Krt9, Keratin, type I cytoskeletal 9, Mus musculus

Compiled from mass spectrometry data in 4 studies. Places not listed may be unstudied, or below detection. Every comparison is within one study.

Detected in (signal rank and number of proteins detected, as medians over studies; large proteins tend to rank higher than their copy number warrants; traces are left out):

- forepaw — no. 65 of 1800 (1 study)
- tear fluid — no. 350 of 1100 (1 study)
- saliva — no. 1000 of 2700 (1 study)

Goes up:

- paw skin (dermis and epidermis) of C57BL/6J mice; 14-week-old vs 4-week-old females: 2.2-fold (n=4)

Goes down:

- forepaws of mice; RDEB vs wild type, 3-4 weeks old: 7.2-fold (n=3)
- forepaws of mice; RDEB vs wild type, 10 weeks old: 23-fold (n=3)